== H9GZT5 (Ig-like domain-containing protein) in Equus caballus ==

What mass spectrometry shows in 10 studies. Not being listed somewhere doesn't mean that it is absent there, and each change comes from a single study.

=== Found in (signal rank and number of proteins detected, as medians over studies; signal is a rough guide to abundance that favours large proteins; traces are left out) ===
• peritoneal fluid	#2 of 100 (1 study)
• dental pulp	#14 of 880 (1 study)
• uterine fluid	#9 of 360 (1 study)
• deep digital flexor tendon	#30 of 3900 (1 study)
• common digital extensor tendon	#30 of 3800 (1 study)
• superficial digital flexor tendon	#49 of 4600 (1 study)
• articular cartilage	#40 of 3000 (1 study)
• synovial fluid	#26 of 420 (2 studies, 4 to 47)
• blood serum	#21 of 110 (1 study)
• blood plasma	#20 of 91 (1 study)
• seminal plasma	#50 of 550 (1 study)

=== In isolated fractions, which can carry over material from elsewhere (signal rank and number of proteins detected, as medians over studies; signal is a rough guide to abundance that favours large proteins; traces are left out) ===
• blood plasma, depleted of abundant proteins	#9 of 930 (1 study)
• synovial fluid, depleted of abundant proteins	#42 of 280 (1 study)

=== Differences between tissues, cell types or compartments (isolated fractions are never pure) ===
• superficial digital flexor tendon vs common digital extensor tendon [Equus caballus]: 1.9× lower (n=19)